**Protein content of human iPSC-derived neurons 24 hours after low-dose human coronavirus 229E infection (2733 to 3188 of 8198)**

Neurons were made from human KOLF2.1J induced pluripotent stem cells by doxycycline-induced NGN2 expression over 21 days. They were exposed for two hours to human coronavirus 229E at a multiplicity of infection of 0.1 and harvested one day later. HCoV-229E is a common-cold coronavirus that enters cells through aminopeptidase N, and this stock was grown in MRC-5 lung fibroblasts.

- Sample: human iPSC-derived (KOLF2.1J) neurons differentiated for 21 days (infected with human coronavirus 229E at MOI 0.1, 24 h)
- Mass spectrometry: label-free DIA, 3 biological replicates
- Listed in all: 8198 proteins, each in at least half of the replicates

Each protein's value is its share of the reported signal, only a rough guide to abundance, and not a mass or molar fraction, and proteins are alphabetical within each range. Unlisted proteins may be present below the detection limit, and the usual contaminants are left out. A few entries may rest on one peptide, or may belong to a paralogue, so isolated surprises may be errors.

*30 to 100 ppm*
- AGO4/AGO2/AGO1/…, Protein argonaute-4
- AHCYL1, S-adenosylhomocysteine hydrolase-like protein 1
- ALAD, Delta-aminolevulinic acid dehydratase
- AMER2, APC membrane recruitment protein 2
- ANKRD13A, Ankyrin repeat domain-containing protein 13A
- AP5Z1, AP-5 complex subunit zeta-1
- ATG4B, Cysteine protease ATG4B
- ATP5IF1, ATPase inhibitor, mitochondrial
- ATPAF2, ATP synthase mitochondrial F1 complex assembly factor 2
- BABAM2, BRISC and BRCA1-A complex member 2
- BDNF, Neurotrophic factor BDNF precursor form
- CC2D1A, Coiled-coil and C2 domain-containing protein 1A
- CCDC22, Coiled-coil domain-containing protein 22
- CHAMP1, Chromosome alignment-maintaining phosphoprotein 1
- CLPTM1L, Lipid scramblase CLPTM1L
- DBI, Acyl-CoA-binding protein
- DOCK11, Dedicator of cytokinesis protein 11
- EIF2AK2, Interferon-induced, double-stranded RNA-activated protein kinase
- EMC2, ER membrane protein complex subunit 2
- ERMP1, Endoplasmic reticulum metallopeptidase 1
- FDXR, NADPH:adrenodoxin oxidoreductase, mitochondrial
- GCLC, Glutamate--cysteine ligase catalytic subunit
- IGBP1, Immunoglobulin-binding protein 1
- ILK, Scaffold protein ILK
- MDGA1, MAM domain-containing glycosylphosphatidylinositol anchor protein 1
- METAP2, Methionine aminopeptidase 2
- MGST1, Microsomal glutathione S-transferase 1
- MINPP1, Multiple inositol polyphosphate phosphatase 1
- MMAB, Corrinoid adenosyltransferase MMAB
- MPRIP, Myosin phosphatase Rho-interacting protein
- MRPS6, Small ribosomal subunit protein bS6m
- MTREX, Exosome RNA helicase MTR4
- NCK1, SH2/SH3 adapter protein NCK1
- NHP2, H/ACA ribonucleoprotein complex subunit 2
- NISCH, Nischarin
- NTMT1, N-terminal Xaa-Pro-Lys N-methyltransferase 1
- PCNP, PEST proteolytic signal-containing nuclear protein
- PDE1B, Dual specificity calcium/calmodulin-dependent 3',5'-cyclic nucleotide phosphodiesterase 1B
- PDE4B, 3',5'-cyclic-AMP phosphodiesterase 4B
- PEA15, Astrocytic phosphoprotein PEA-15
- PI4K2A, Phosphatidylinositol 4-kinase type 2-alpha
- PRXL2B, Prostamide/prostaglandin F synthase
- PTEN, Phosphatidylinositol 3,4,5-trisphosphate 3-phosphatase and dual-specificity protein phosphatase PTEN
- RAI14, Ankycorbin
- RALBP1, RalA-binding protein 1
- RCN1, Reticulocalbin-1
- RHOT2, Mitochondrial Rho GTPase 2
- RUNDC3B, RUN domain-containing protein 3B
- SDR39U1, Epimerase family protein SDR39U1
- SEMA6D, Semaphorin-6D
- SKIC2, Superkiller complex protein 2
- SLC25A20, Mitochondrial carnitine/acylcarnitine carrier protein
- SLC39A10, Zinc transporter ZIP10
- SPG7, Mitochondrial inner membrane m-AAA protease component paraplegin
- SQLE, Squalene monooxygenase
- SRPK2, SRSF protein kinase 2
- SRPRA, Signal recognition particle receptor subunit alpha
- SSR3, Translocon-associated protein subunit gamma
- SUOX, Sulfite oxidase, mitochondrial
- SUPT5H, Transcription elongation factor SPT5
- SVBP, Small vasohibin-binding protein
- TAOK2/TAOK1, Serine/threonine-protein kinase TAO2
- TBCK, TBC domain-containing protein kinase-like protein
- TIMM23B/TIMM23, Mitochondrial import inner membrane translocase subunit Tim23B
- TNIK, TRAF2 and NCK-interacting protein kinase
- TOR1AIP1, Torsin-1A-interacting protein 1
- TXLNA, Alpha-taxilin
- USP32, Ubiquitin carboxyl-terminal hydrolase 32
- WBP11, WW domain-binding protein 11
- WDFY1, WD repeat and FYVE domain-containing protein 1
- WDFY3, WD repeat and FYVE domain-containing protein 3
- WDR13, WD repeat-containing protein 13
- WDR26, WD repeat-containing protein 26

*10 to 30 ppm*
- AARS2, Alanine--tRNA ligase, mitochondrial
- ABCA3, Phospholipid-transporting ATPase ABCA3
- ABCF2, ATP-binding cassette sub-family F member 2
- ABCF3, ATP-binding cassette sub-family F member 3
- ACOT8, Acyl-coenzyme A thioesterase 8
- ACOX1, Peroxisomal acyl-coenzyme A oxidase 1
- ACTN2, Alpha-actinin-2
- ACTR3B/ACTR3C, Actin-related protein 3B
- ADGB, Androglobin
- ADGRL3, Adhesion G protein-coupled receptor L3
- ADNP, Activity-dependent neuroprotector homeobox protein
- AKAP8L, A-kinase anchor protein 8-like
- ALDH1L1/ALDH1L2, Cytosolic 10-formyltetrahydrofolate dehydrogenase
- ALG5, Dolichyl-phosphate beta-glucosyltransferase
- ALK, ALK tyrosine kinase receptor
- AMT, Aminomethyltransferase, mitochondrial
- ANTXR1/ANTXR2, Anthrax toxin receptor 1
- AP3M2, AP-3 complex subunit mu-2
- APPL1, DCC-interacting protein 13-alpha
- ARHGEF11, Rho guanine nucleotide exchange factor 11
- ARHGEF18, Rho guanine nucleotide exchange factor 18
- ARHGEF2, Rho guanine nucleotide exchange factor 2
- ARIH2, E3 ubiquitin-protein ligase ARIH2
- ARL15, ADP-ribosylation factor-like protein 15
- ARL2BP, ADP-ribosylation factor-like protein 2-binding protein
- ARMC8, Armadillo repeat-containing protein 8
- ARMC9, LisH domain-containing protein ARMC9
- ARMH3, Armadillo-like helical domain-containing protein 3
- ASRGL1, Isoaspartyl peptidase/L-asparaginase
- ATP2B2, Plasma membrane calcium-transporting ATPase 2
- ATP2C1, Calcium-transporting ATPase type 2C member 1
- AVL9, Late secretory pathway protein AVL9 homolog
- B4GAT1, Beta-1,4-glucuronyltransferase 1
- BABAM1, BRISC and BRCA1-A complex member 1
- BAG1, BAG family molecular chaperone regulator 1
- BAG5, BAG family molecular chaperone regulator 5
- BAIAP2, BAR/IMD domain-containing adapter protein 2
- BAX, Apoptosis regulator BAX
- BAZ1B, Tyrosine-protein kinase BAZ1B
- BLVRB, Flavin reductase (NADPH)
- BTBD17, BTB/POZ domain-containing protein 17
- C19orf12, Protein C19orf12
- C1QTNF4, Complement C1q tumor necrosis factor-related protein 4
- C2CD2L, Phospholipid transfer protein C2CD2L
- CAMLG, Guided entry of tail-anchored proteins factor CAMLG
- CCDC51, Mitochondrial potassium channel
- CCDC88A, Girdin
- CCDC92, Coiled-coil domain-containing protein 92
- CDC16, Cell division cycle protein 16 homolog
- CEP97, Centrosomal protein of 97 kDa
- CERS1, Ceramide synthase 1
- CERS4, Ceramide synthase 4
- CES1, Liver carboxylesterase 1
- CETN2, Centrin-2
- CFDP1, Craniofacial development protein 1
- CHCHD6, MICOS complex subunit MIC25
- CHML, Rab proteins geranylgeranyltransferase component A 2
- CLDN6, Claudin-6
- CLNS1A, Methylosome subunit pICln
- CLPX, ATP-dependent clpX-like chaperone, mitochondrial
- CLTCL1, Clathrin heavy chain 2
- CNNM2, Metal transporter CNNM2
- CNOT3, CCR4-NOT transcription complex subunit 3
- CNR1, Cannabinoid receptor 1
- CNTN5, Contactin-5
- COG6, Conserved oligomeric Golgi complex subunit 6
- CPLX2, Complexin-2
- CPSF1, Cleavage and polyadenylation specificity factor subunit 1
- CPSF3, Cleavage and polyadenylation specificity factor subunit 3
- CRTC1, CREB-regulated transcription coactivator 1
- CRYZL1, Quinone oxidoreductase-like protein 1
- CSTF3, Cleavage stimulation factor subunit 3
- CTTNBP2NL, CTTNBP2 N-terminal-like protein
- CUL4A, Cullin-4A
- CYFIP1, Cytoplasmic FMR1-interacting protein 1
- CYLD, Ubiquitin carboxyl-terminal hydrolase CYLD
- CYRIA, CYFIP-related Rac1 interactor A
- DACH1, Dachshund homolog 1
- DCBLD2, Discoidin, CUB and LCCL domain-containing protein 2
- DCC, Netrin receptor DCC
- DCUN1D2/DCUN1D1, DCN1-like protein 2
- DDHD2, Triacylglycerol hydrolase DDHD2
- DGKE, Diacylglycerol kinase epsilon
- DHTKD1, 2-oxoadipate dehydrogenase complex component E1
- DISP2, Protein dispatched homolog 2
- DNAJC10, DnaJ homolog subfamily C member 10
- DNAJC19, Mitochondrial import inner membrane translocase subunit TIM14
- DNAJC7, DnaJ homolog subfamily C member 7
- DNER, Delta and Notch-like epidermal growth factor-related receptor
- DPCD, Protein DPCD
- DPP7, Dipeptidyl peptidase 2
- DR1, Protein Dr1
- DRG2, Developmentally-regulated GTP-binding protein 2
- DUSP12, Dual specificity protein phosphatase 12
- DVL1, Segment polarity protein dishevelled homolog DVL-1
- DYNLT3, Dynein light chain Tctex-type 3
- EEA1, Early endosome antigen 1
- EFL1, Elongation factor-like GTPase 1
- EFR3B, Protein EFR3 homolog B
- EIF1B/EIF1, Eukaryotic translation initiation factor 1b
- EML2, Echinoderm microtubule-associated protein-like 2
- EPHB1, Ephrin type-B receptor 1
- EPN1, Epsin-1
- EPN2, Epsin-2
- EPPK1, Epiplakin
- ERG28, Ergosterol biosynthetic protein 28 homolog
- ERH, Enhancer of rudimentary homolog
- ERLEC1, Endoplasmic reticulum lectin 1
- ERLIN1, Erlin-1
- EVI5L, EVI5-like protein
- EXD2, Exonuclease 3'-5' domain-containing protein 2
- EXOSC4, Exosome complex component RRP41
- EXOSC8, Exosome complex component RRP43
- FAM120B, Constitutive coactivator of peroxisome proliferator-activated receptor gamma
- FBXL16, F-box/LRR-repeat protein 16
- FBXL18, F-box/LRR-repeat protein 18
- FBXO7, F-box only protein 7
- FIP1L1, Pre-mRNA 3'-end-processing factor FIP1
- FMC1, Protein FMC1 homolog
- GABBR1, Gamma-aminobutyric acid type B receptor subunit 1
- GABBR2, Gamma-aminobutyric acid type B receptor subunit 2
- GABRB3, Gamma-aminobutyric acid receptor subunit beta-3
- GAK, Cyclin-G-associated kinase
- GGT7, Glutathione hydrolase 7
- GIGYF2, GRB10-interacting GYF protein 2
- GIPC1/GIPC3, PDZ domain-containing protein GIPC1
- GLYR1, Cytokine-like nuclear factor N-PAC
- GMIP, GEM-interacting protein
- GMPPA, Mannose-1-phosphate guanylyltransferase regulatory subunit alpha
- GNG3, Guanine nucleotide-binding protein G(I)/G(S)/G(O) subunit gamma-3
- GOLGA7/GOLGA7B, Golgin subfamily A member 7
- GOLGA7B, Golgin subfamily A member 7B
- GOLPH3, Golgi phosphoprotein 3
- GRWD1, Glutamate-rich WD repeat-containing protein 1
- GTPBP4, GTP-binding protein 4
- GUCY1B1, Guanylate cyclase soluble subunit beta-1
- GYG1, Glycogenin-1
- HCCS, Holocytochrome c-type synthase
- HDHD3, Haloacid dehalogenase-like hydrolase domain-containing protein 3
- HECTD3, E3 ubiquitin-protein ligase HECTD3
- HMG20A, High mobility group protein 20A
- HMGN2/HMGN4, Non-histone chromosomal protein HMG-17
- HOMER1, Homer protein homolog 1
- HSPA14, Heat shock 70 kDa protein 14
- IDE, Insulin-degrading enzyme
- ILKAP, Integrin-linked kinase-associated serine/threonine phosphatase 2C
- INPP5A, Inositol polyphosphate-5-phosphatase A
- ISL1, Insulin gene enhancer protein ISL-1
- ITM2C, Integral membrane protein 2C
- ITPK1, Inositol-tetrakisphosphate 1-kinase
- IWS1, Protein IWS1 homolog
- JAM3, Junctional adhesion molecule C
- JPT2, Jupiter microtubule associated homolog 2
- KALRN, Kalirin
- KBTBD6/KBTBD7, Kelch repeat and BTB domain-containing protein 6
- KCMF1, E3 ubiquitin-protein ligase KCMF1
- KCTD12, BTB/POZ domain-containing protein KCTD12
- KDELR1, ER lumen protein-retaining receptor 1
- KDELR2, ER lumen protein-retaining receptor 2
- KDM3B, Lysine-specific demethylase 3B
- KDSR, 3-ketodihydrosphingosine reductase
- KGD4, Alpha-ketoglutarate dehydrogenase component 4
- KHDRBS3, KH domain-containing, RNA-binding, signal transduction-associated protein 3
- KIFBP, KIF-binding protein
- KLHL42, Kelch-like protein 42
- KLHL9/KLHL13, Kelch-like protein 9
- KRT18, Keratin, type I cytoskeletal 18
- L2HGDH, L-2-hydroxyglutarate dehydrogenase, mitochondrial
- LGI2, Leucine-rich repeat LGI family member 2
- LGMN, Legumain
- LIPA, Lysosomal acid lipase/cholesteryl ester hydrolase
- LPCAT4, Lysophospholipid acyltransferase LPCAT4
- LPGAT1, Acyl-CoA:lysophosphatidylglycerol acyltransferase 1
- LSM1, U6 snRNA-associated Sm-like protein LSm1
- M6PR, Cation-dependent mannose-6-phosphate receptor
- MAGI1, Membrane-associated guanylate kinase, WW and PDZ domain-containing protein 1
- MAP2K7, Dual specificity mitogen-activated protein kinase kinase 7
- MAT1A, S-adenosylmethionine synthase isoform type-1
- MBOAT7, Membrane-bound acylglycerophosphatidylinositol O-acyltransferase MBOAT7
- MECR, Enoyl-[acyl-carrier-protein] reductase, mitochondrial
- METTL9, Protein-L-histidine N-pros-methyltransferase
- MEX3B/MEX3C/MEX3D/…, RNA-binding protein MEX3B
- MFF, Mitochondrial fission factor
- MICAL3, [F-actin]-monooxygenase MICAL3
- MICALL1, MICAL-like protein 1
- MICOS13, MICOS complex subunit MIC13
- MLYCD, Malonyl-CoA decarboxylase, mitochondrial
- MOB2, MOB kinase activator 2
- MORC2, ATPase MORC2
- MRE11, Double-strand break repair protein MRE11
- MROH1, Maestro heat-like repeat-containing protein family member 1
- MRPL18, Large ribosomal subunit protein uL18m
- MRPL20, Large ribosomal subunit protein bL20m
- MRPL21, Large ribosomal subunit protein bL21m
- MRPL23, Large ribosomal subunit protein uL23m
- MRPL28, Large ribosomal subunit protein bL28m
- MRPL54, Large ribosomal subunit protein mL54
- MRPS30, Large ribosomal subunit protein mL65
- MRPS31, Small ribosomal subunit protein mS31
- MRPS35, Small ribosomal subunit protein mS35
- MT-ND4, NADH-ubiquinone oxidoreductase chain 4
- MTA1, Metastasis-associated protein MTA1
- MTA2, Metastasis-associated protein MTA2
- MTX1, Metaxin-1
- NAA30, N-alpha-acetyltransferase 30
- NAA35, N-alpha-acetyltransferase 35, NatC auxiliary subunit
- NAGA, Alpha-N-acetylgalactosaminidase
- NBAS, NBAS subunit of NRZ tethering complex
- NCSTN, Nicastrin
- NEMF, Ribosome quality control complex subunit NEMF
- NF2, Merlin
- NIPSNAP3B/NIPSNAP3A, Protein NipSnap homolog 3B
- NLGN3, Neuroligin-3
- NOL9, Polynucleotide 5'-hydroxyl-kinase NOL9
- NRM, Nurim
- NT5DC1, 5'-nucleotidase domain-containing protein 1
- NT5DC3, 5'-nucleotidase domain-containing protein 3
- NUDCD2, NudC domain-containing protein 2
- NUDT14, Uridine diphosphate glucose pyrophosphatase NUDT14
- NUDT19, Acyl-coenzyme A diphosphatase NUDT19
- NUP107, Nuclear pore complex protein Nup107
- NUP54, Nucleoporin p54
- NUP98, Nuclear pore complex protein Nup98-Nup96
- OSBP2, Oxysterol-binding protein 2
- OSBPL11, Oxysterol-binding protein-related protein 11
- OSBPL6, Oxysterol-binding protein-related protein 6
- OSGEP, tRNA N6-adenosine threonylcarbamoyltransferase
- OXR1, Oxidation resistance protein 1
- PACS2, Phosphofurin acidic cluster sorting protein 2
- PARD6B/PARD6G, Partitioning defective 6 homolog beta
- PCYT1A, Choline-phosphate cytidylyltransferase A
- PDCD10, Programmed cell death protein 10
- PDCD2L, Programmed cell death protein 2-like
- PDCL, Phosducin-like protein
- PDZRN3, E3 ubiquitin-protein ligase PDZRN3
- PELO, Protein pelota homolog
- PES1, Pescadillo homolog
- PEX5, Peroxisomal targeting signal 1 receptor
- PEX5L, PEX5-related protein
- PFDN4, Prefoldin subunit 4
- PHF14, PHD finger protein 14
- PHF6, PHD finger protein 6
- PHYHIP, Phytanoyl-CoA hydroxylase-interacting protein
- PI4KA, Phosphatidylinositol 4-kinase alpha
- PIAS4, E3 SUMO-protein ligase PIAS4
- PIK3C2B, Phosphatidylinositol 4-phosphate 3-kinase C2 domain-containing subunit beta
- PIK3R1, Phosphatidylinositol 3-kinase regulatory subunit alpha
- PIP4K2C, Phosphatidylinositol 5-phosphate 4-kinase type-2 gamma
- PITPNM2, Membrane-associated phosphatidylinositol transfer protein 2
- PLA2G15, Lysosomal phospholipase A and acyltransferase
- PLPP6, Polyisoprenoid diphosphate/phosphate phosphohydrolase PLPP6
- POGLUT1, Protein O-glucosyltransferase 1
- POGZ, Pogo transposable element with ZNF domain
- POLDIP3, Polymerase delta-interacting protein 3
- POLR1C, DNA-directed RNA polymerases I and III subunit RPAC1
- POLR2A, DNA-directed RNA polymerase II subunit RPB1
- POLR2B, DNA-directed RNA polymerase II subunit RPB2
- POLR2E, DNA-directed RNA polymerases I, II, and III subunit RPABC1
- POMGNT2, Protein O-linked-mannose beta-1,4-N-acetylglucosaminyltransferase 2
- PPM1L, Protein phosphatase 1L
- PPP3R1, Calcineurin subunit B type 1
- PPP4C, Serine/threonine-protein phosphatase 4 catalytic subunit
- PPP6R2, Serine/threonine-protein phosphatase 6 regulatory subunit 2
- PPT2, Lysosomal thioesterase PPT2
- PRDX4, Peroxiredoxin-4
- PRKAA2, 5'-AMP-activated protein kinase catalytic subunit alpha-2
- PRP4K, Serine/threonine-protein kinase PRP4 homolog
- PRPF3, U4/U6 small nuclear ribonucleoprotein Prp3
- PRPF38B, Pre-mRNA-splicing factor 38B
- PRPF4, U4/U6 small nuclear ribonucleoprotein Prp4
- PRRC2A, Protein PRRC2A
- PRRC2C, Protein PRRC2C
- PRRT2, Proline-rich transmembrane protein 2
- PSD3, PH and SEC7 domain-containing protein 3
- PSMD9, 26S proteasome non-ATPase regulatory subunit 9
- PSME2, Proteasome activator complex subunit 2
- PTBP3/PTBP1, Polypyrimidine tract-binding protein 3
- PTK7, Inactive tyrosine-protein kinase 7
- PTPN5, Tyrosine-protein phosphatase non-receptor type 5
- PTPRA, Receptor-type tyrosine-protein phosphatase alpha
- PTPRG, Receptor-type tyrosine-protein phosphatase gamma
- PUM1, Pumilio homolog 1
- PURA, Transcriptional activator protein Pur-alpha
- PXN, Paxillin
- QTRT2, Queuine tRNA-ribosyltransferase accessory subunit 2
- RAB30, Ras-related protein Rab-30
- RABEP1, Rab GTPase-binding effector protein 1
- RABGEF1, Rab5 GDP/GTP exchange factor
- RANBP2/RGPD5/RGPD8, E3 SUMO-protein ligase RanBP2
- RAPGEF6, Rap guanine nucleotide exchange factor 6
- RBM26, RNA-binding protein 26
- RBMXL1, RNA binding motif protein, X-linked-like-1
- RIMS3, Regulating synaptic membrane exocytosis protein 3
- RIPOR1, Rho family-interacting cell polarization regulator 1
- RNGTT, mRNA-capping enzyme
- ROCK2, Rho-associated protein kinase 2
- RPA1, Replication protein A 70 kDa DNA-binding subunit
- RPF2, Ribosome production factor 2 homolog
- RRP12, RRP12-like protein
- SAFB2, Scaffold attachment factor B2
- SART1, U4/U6.U5 tri-snRNP-associated protein 1
- SCG2, Secretogranin-2
- SDHC, Succinate dehydrogenase cytochrome b560 subunit, mitochondrial
- SDK1, Protein sidekick-1
- SEC23B, Protein transport protein Sec23B
- SERINC3, Serine incorporator 3
- SERPINB6/SERPINB8, Serpin B6
- SERPINI1, Neuroserpin
- SETD3, Actin-histidine N-methyltransferase
- SGPL1, Sphingosine-1-phosphate lyase 1
- SH2B1, SH2B adapter protein 1
- SH3GL2, Endophilin-A1
- SHANK2, SH3 and multiple ankyrin repeat domains protein 2
- SKIC3, Superkiller complex protein 3
- SLAIN2, SLAIN motif-containing protein 2
- SLC25A14, Brain mitochondrial carrier protein 1
- SLC25A46, Mitochondrial outer membrane protein SLC25A46
- SLC35B4, Nucleotide sugar transporter SLC35B4
- SMC1A, Structural maintenance of chromosomes protein 1A
- SMCHD1, Structural maintenance of chromosomes flexible hinge domain-containing protein 1
- SNCB, Beta-synuclein
- SNW1, SNW domain-containing protein 1
- SNX15, Sorting nexin-15
- SNX17, Sorting nexin-17
- SORBS2, Sorbin and SH3 domain-containing protein 2
- SPAG9, C-Jun-amino-terminal kinase-interacting protein 4
- SPCS1, Signal peptidase complex subunit 1
- SPIRE1, Protein spire homolog 1
- SRSF12, Serine/arginine-rich splicing factor 12
- SSBP3/SSBP2/SSBP4, Single-stranded DNA-binding protein 3
- STAM, Signal transducing adapter molecule 1
- STAT1, Signal transducer and activator of transcription 1-alpha/beta
- SUN2, SUN domain-containing protein 2
- SURF6, Surfeit locus protein 6
- SYT13, Synaptotagmin-13
- SYT3, Synaptotagmin-3
- TAB1, TGF-beta-activated kinase 1 and MAP3K7-binding protein 1
- TBPL1, TATA box-binding protein-like 1
- TCEAL2, Transcription elongation factor A protein-like 2
- TCF25, Ribosome quality control complex subunit TCF25
- TERF2IP, Telomeric repeat-binding factor 2-interacting protein 1
- TGFBRAP1, Transforming growth factor-beta receptor-associated protein 1
- THNSL1, Threonine synthase-like 1
- THUMPD3, tRNA (guanine(6)-N(2))-methyltransferase THUMP3
- TIMMDC1, Complex I assembly factor TIMMDC1, mitochondrial
- TIMP2, Metalloproteinase inhibitor 2
- TLE1/TLE4, Transducin-like enhancer protein 1
- TMEM178B, Transmembrane protein 178B
- TMEM70, Transmembrane protein 70, mitochondrial
- TMSB15B/TMSB15A, Thymosin beta-15B
- TRAF6, TNF receptor-associated factor 6
- TRAPPC6B, Trafficking protein particle complex subunit 6B
- TRAPPC9, Trafficking protein particle complex subunit 9
- TSPAN18, Tetraspanin-18
- TTC9C, Tetratricopeptide repeat protein 9C
- TXNDC12, Thioredoxin domain-containing protein 12
- TXNL4A, Thioredoxin-like protein 4A
- TXNRD2, Thioredoxin reductase 2, mitochondrial
- UBQLN4, Ubiquilin-4
- UBR1, E3 ubiquitin-protein ligase UBR1
- UBTF, Nucleolar transcription factor 1
- UBXN7, UBX domain-containing protein 7
- UFL1, E3 UFM1-protein ligase 1
- UGDH, UDP-glucose 6-dehydrogenase
- ULK3, Serine/threonine-protein kinase ULK3
- USP39, Ubiquitin carboxyl-terminal hydrolase 39
- VASP, Vasodilator-stimulated phosphoprotein
- VPS26C, Vacuolar protein sorting-associated protein 26C
- VPS28, Vacuolar protein sorting-associated protein 28 homolog
- VPS50, Syndetin
- VPS52, Vacuolar protein sorting-associated protein 52 homolog
- VPS8, Vacuolar protein sorting-associated protein 8 homolog
- VRK1, Serine/threonine-protein kinase VRK1
- WDR20, WD repeat-containing protein 20
- WDR41, WD repeat-containing protein 41
- WDR5, WD repeat-containing protein 5
- XKR7, XK-related protein 7
- YARS2, Tyrosine--tRNA ligase, mitochondrial
- YIF1A, Protein YIF1A
- YIPF5, Protein YIPF5
- ZNF326, DBIRD complex subunit ZNF326
- ZNF428, Zinc finger protein 428
- ZRANB2, Zinc finger Ran-binding domain-containing protein 2